BED-type zinc finger putative transcription factor (bed-2) in Caenorhabditis elegans [Q9XWZ9]

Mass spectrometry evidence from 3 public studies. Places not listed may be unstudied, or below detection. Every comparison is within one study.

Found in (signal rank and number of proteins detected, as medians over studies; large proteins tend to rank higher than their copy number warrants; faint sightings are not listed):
- young adult; no. 3400 of 5400 (1 study)

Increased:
- ufd-3 mutant vs wild type — whole Caenorhabditis elegans worms — 2.1× (n=3)

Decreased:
- UV-B (60 mJ/cm2, 6 h) vs mock treatment — whole L1 larvae of Caenorhabditis elegans (wild type N2) — 1.7× (n=5)
- UV-B (60 mJ/cm2, 6 h) vs mock treatment — whole L1 larvae of Caenorhabditis elegans lin-52(n771) mutants — 1.6× (n=5)
- cisplatin (300 ug/ml, 6 h) vs untreated — 1-day-old adult Caenorhabditis elegans wild-type worms — 1.9× (n=4)